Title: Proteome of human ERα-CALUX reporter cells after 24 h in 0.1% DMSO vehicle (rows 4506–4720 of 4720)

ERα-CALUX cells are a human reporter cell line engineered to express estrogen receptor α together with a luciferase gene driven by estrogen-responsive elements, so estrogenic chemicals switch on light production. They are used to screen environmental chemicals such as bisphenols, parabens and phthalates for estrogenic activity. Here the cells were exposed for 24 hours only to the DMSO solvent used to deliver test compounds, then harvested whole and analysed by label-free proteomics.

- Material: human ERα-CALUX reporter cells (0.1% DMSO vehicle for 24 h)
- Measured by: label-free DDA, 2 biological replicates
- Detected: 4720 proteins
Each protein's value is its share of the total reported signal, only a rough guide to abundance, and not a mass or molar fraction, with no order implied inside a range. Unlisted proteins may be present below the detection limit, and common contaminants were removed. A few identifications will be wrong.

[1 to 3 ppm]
gene	protein
ACSF3	Malonate--CoA ligase ACSF3, mitochondrial
ACSL1	Long-chain-fatty-acid--CoA ligase 1
AGO1	Protein argonaute-1
ANAPC4	Anaphase-promoting complex subunit 4
ANK2	Ankyrin-2
ANKFY1	Rabankyrin-5
APBB1	Amyloid beta precursor protein binding family B member 1
ASAH1	Acid ceramidase
ATG4B	Cysteine protease ATG4B
AVEN	Cell death regulator Aven
BBS7	BBSome complex member BBS7
C1orf50	Uncharacterized protein C1orf50
CCN2	CCN family member 2
CDC23	Cell division cycle protein 23 homolog
CENPE	Centromere-associated protein E
CENPT	Centromere protein T
CEP350	Centrosome-associated protein 350
CHMP7	Charged multivesicular body protein 7
CLK4/CLK1	Dual specificity protein kinase CLK4
COA6	Cytochrome c oxidase assembly factor 6 homolog
CRY1	Cryptochrome-1
DCAF10	DDB1- and CUL4-associated factor 10
DPYSL4	Dihydropyrimidinase-related protein 4
EFR3A	Protein EFR3 homolog A
ELMOD2	ELMO domain-containing protein 2
ERCC4	DNA repair endonuclease XPF
EXOC6	Exocyst complex component 6
FAM76B	Protein FAM76B
FGF1	Fibroblast growth factor 1
FIBP	Acidic fibroblast growth factor intracellular-binding protein
FMNL3	Formin-like protein 3
GEMIN8	Gem-associated protein 8
GGT7	Glutathione hydrolase 7
GHDC	GH3 domain-containing protein
GSE1	Genetic suppressor element 1
HDDC2	5'-deoxynucleotidase HDDC2
HOOK2	Protein Hook homolog 2
ILRUN	Protein ILRUN
INTS13	Integrator complex subunit 13
ITGA7	Integrin alpha-7
KATNAL1	Katanin p60 ATPase-containing subunit A-like 1
KCTD12	BTB/POZ domain-containing protein KCTD12
KIAA1191	Putative monooxygenase p33MONOX
KLHL42	Kelch-like protein 42
LIAS	Lipoyl synthase, mitochondrial
LIX1L	LIX1-like protein
LONP2	Lon protease homolog 2, peroxisomal
MALT1	Mucosa-associated lymphoid tissue lymphoma translocation protein 1
MAPRE3	Microtubule-associated protein RP/EB family member 3
MCAT	Malonyl-CoA-acyl carrier protein transacylase, mitochondrial
MCC	Colorectal mutant cancer protein
MELTF	Melanotransferrin
MPHOSPH8	M-phase phosphoprotein 8
MYORG	Myogenesis-regulating glycosidase
NCF2	Neutrophil cytosol factor 2
NCS1	Neuronal calcium sensor 1
NDUFB5	NADH dehydrogenase [ubiquinone] 1 beta subcomplex subunit 5, mitochondrial
NFX1	Transcriptional repressor NF-X1
NUP210	Nuclear pore membrane glycoprotein 210
OCRL	Inositol polyphosphate 5-phosphatase OCRL
P3H3	Prolyl 3-hydroxylase 3
PCDHB12	Protocadherin beta-12
PEX5	Peroxisomal targeting signal 1 receptor
PFKFB3	6-phosphofructo-2-kinase/fructose-2,6-bisphosphatase 3
PHF20	PHD finger protein 20
PHLDB3	Pleckstrin homology-like domain family B member 3
PIGU	GPI-anchor transamidase component PIGU
PLBD2	Putative phospholipase B-like 2
POLR1F	DNA-directed RNA polymerase I subunit RPA43
PRMT3	Protein arginine N-methyltransferase 3
PRMT6	Protein arginine N-methyltransferase 6
PRR12	Proline-rich protein 12
PSMB10	Proteasome subunit beta type-10
QPRT	Nicotinate-nucleotide pyrophosphorylase [carboxylating]
RANBP9	Ran-binding protein 9
RECQL4	ATP-dependent DNA helicase Q4
RFK	Riboflavin kinase
RUSF1	RUS family member 1
RXRB	Retinoic acid receptor RXR-beta
SAMD11	Sterile alpha motif domain-containing protein 11
SBF1	Myotubularin-related protein 5
SFT2D3	Vesicle transport protein SFT2C
SLC8A2	Sodium/calcium exchanger 2
SNAPIN	SNARE-associated protein Snapin
SNUPN	Snurportin-1
TGS1	Trimethylguanosine synthase
THEM6	Protein THEM6
THOC6	THO complex subunit 6
TIA1	Cytotoxic granule associated RNA binding protein TIA1
TOP3A	DNA topoisomerase 3-alpha
TRIM3	Tripartite motif-containing protein 3
TRMT61A	tRNA (adenine(58)-N(1))-methyltransferase catalytic subunit TRMT61A
USP28	Ubiquitin carboxyl-terminal hydrolase 28
USP54	Ubiquitin carboxyl-terminal hydrolase 54
VPS52	Vacuolar protein sorting-associated protein 52 homolog
VPS53	Vacuolar protein sorting-associated protein 53 homolog
VWA5A	von Willebrand factor A domain-containing protein 5A
VWA8	von Willebrand factor A domain-containing protein 8
WDR6	tRNA (34-2'-O)-methyltransferase regulator WDR6
WDR91	WD repeat-containing protein 91
ZC3H7B	Zinc finger CCCH domain-containing protein 7B
ZNF592	Zinc finger protein 592
ZNF598	E3 ubiquitin-protein ligase ZNF598
ZNHIT6	Box C/D snoRNA protein 1
ZWILCH	Protein zwilch homolog

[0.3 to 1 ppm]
gene	protein_name
ABL2	Tyrosine-protein kinase ABL2
ABT1	Activator of basal transcription 1
ACBD6	Acyl-CoA-binding domain-containing protein 6
AGTPBP1	Cytosolic carboxypeptidase 1
AKT1	RAC-alpha serine/threonine-protein kinase
ANAPC2	Anaphase-promoting complex subunit 2
ANKHD1	Ankyrin repeat and KH domain-containing protein 1
ANKRD28	Serine/threonine-protein phosphatase 6 regulatory ankyrin repeat subunit A
ANKRD52	Serine/threonine-protein phosphatase 6 regulatory ankyrin repeat subunit C
AP1S2	AP-1 complex subunit sigma-2
APC	Adenomatous polyposis coli protein
ARMC9	LisH domain-containing protein ARMC9
ASXL2	Putative Polycomb group protein ASXL2
ATAT1	Alpha-tubulin N-acetyltransferase 1
AUH	Methylglutaconyl-CoA hydratase, mitochondrial
BACH1	Transcription regulator protein BACH1
BCL11A	BCL11 transcription factor A
CC2D1B	Coiled-coil and C2 domain-containing protein 1B
CCDC138	Coiled-coil domain-containing protein 138
CGREF1	Cell growth regulator with EF hand domain protein 1
CHSY3	Chondroitin sulfate synthase 3
COL6A2	Collagen alpha-2(VI) chain
CSNK1G3/CSNK1G1	Casein kinase I isoform gamma-3
CUX1	Homeobox protein cut-like 1
DCBLD1	Discoidin, CUB and LCCL domain-containing protein 1
DHRS7B	Dehydrogenase/reductase SDR family member 7B
DROSHA	Ribonuclease 3
DYSF	Dysferlin
ECSIT	Evolutionarily conserved signaling intermediate in Toll pathway, mitochondrial
EEPD1	Endonuclease/exonuclease/phosphatase family domain-containing protein 1
ELAVL2/ELAVL4	ELAV-like protein 2
ELF1	ETS-related transcription factor Elf-1
EPHB3	Ephrin type-B receptor 3
FAM120B	Constitutive coactivator of peroxisome proliferator-activated receptor gamma
FER	Tyrosine-protein kinase Fer
FKRP	Ribitol 5-phosphate transferase FKRP
FOXJ2	Forkhead box protein J2
GALT	Galactose-1-phosphate uridylyltransferase
GID8	Glucose-induced degradation protein 8 homolog
GNL3L	Guanine nucleotide-binding protein-like 3-like protein
GRK6/GRK5	G protein-coupled receptor kinase 6
GSTT1	Glutathione S-transferase theta-1
GTSE1	G2 and S phase-expressed protein 1
INPP4B	Inositol polyphosphate 4-phosphatase type II
INTS8	Integrator complex subunit 8
KAT8	Histone acetyltransferase KAT8
KCTD15	BTB/POZ domain-containing protein KCTD15
KIF18B	Kinesin-like protein KIF18B
KIF20B	Kinesin-like protein KIF20B
KYAT3	Kynurenine--oxoglutarate transaminase 3
LRRC8A	Volume-regulated anion channel subunit LRRC8A
MED8	Mediator of RNA polymerase II transcription subunit 8
MGRN1	E3 ubiquitin-protein ligase MGRN1
MPND	MPN domain-containing protein
NDUFAF7	Protein arginine methyltransferase NDUFAF7, mitochondrial
NOM1	Nucleolar MIF4G domain-containing protein 1
NSMAF	Protein FAN
NSMCE3	Non-structural maintenance of chromosomes element 3 homolog
NTAQ1	Protein N-terminal glutamine amidohydrolase
NXT1	NTF2-related export protein 1
OGFOD3	2-oxoglutarate and iron-dependent oxygenase domain-containing protein 3
PBX2	Pre-B-cell leukemia transcription factor 2
PCF11	Pre-mRNA cleavage complex 2 protein Pcf11
PCYT2	Ethanolamine-phosphate cytidylyltransferase
PDCD2	Programmed cell death protein 2
PHF20L1	PHD finger protein 20-like protein 1
PKP3	Plakophilin-3
PRAME	Melanoma antigen preferentially expressed in tumors
PRKCD	Protein kinase C delta type
RANBP6	Ran-binding protein 6
RASA2	Ras GTPase-activating protein 2
SBF2	Myotubularin-related protein 13
SBNO1	Protein strawberry notch homolog 1
SCFD2	Sec1 family domain-containing protein 2
SENP6	Sentrin-specific protease 6
SETD5	Histone-lysine N-methyltransferase SETD5
SETMAR	Histone-lysine N-methyltransferase SETMAR
SLC35A4	SLC35A4 upstream open reading frame protein
SLC39A6	Zinc transporter ZIP6
SMARCD3	SWI/SNF-related matrix-associated actin-dependent regulator of chromatin subfamily D member 3
STAMBPL1	AMSH-like protease
STAT5B	Signal transducer and activator of transcription 5B
STIM2	Stromal interaction molecule 2
SYTL1	Synaptotagmin-like protein 1
TBPL1	TATA box-binding protein-like 1
TLE3	Transducin-like enhancer protein 3
TMEM192	Transmembrane protein 192
TNIP1	TNFAIP3-interacting protein 1
TRAPPC8	Trafficking protein particle complex subunit 8
TRPS1	Zinc finger transcription factor Trps1
URB2	Unhealthy ribosome biogenesis protein 2 homolog
USE1	Vesicle transport protein USE1
WDTC1	WD and tetratricopeptide repeats protein 1
WIPI2	WD repeat domain phosphoinositide-interacting protein 2
XIAP	E3 ubiquitin-protein ligase XIAP
ZBTB20	Zinc finger and BTB domain-containing protein 20
ZNF280D	Zinc finger protein 280D
ZNF318	Zinc finger protein 318
ZNF608	Zinc finger protein 608
ZNF629	Zinc finger protein 629

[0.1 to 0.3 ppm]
symbol	description
BRPF1	Peregrin
DNAJC17	DnaJ homolog subfamily C member 17
LCMT1	Leucine carboxyl methyltransferase 1
MMTAG2	Multiple myeloma tumor-associated protein 2
RGS10	Regulator of G-protein signaling 10
SALL2	Sal-like protein 2
TBC1D1	TBC1 domain family member 1

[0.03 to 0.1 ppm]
gene	name
KIAA1143	Uncharacterized protein KIAA1143
USP33	Ubiquitin carboxyl-terminal hydrolase 33

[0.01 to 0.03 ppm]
gene	protein
TRMT10A	tRNA methyltransferase 10 homolog A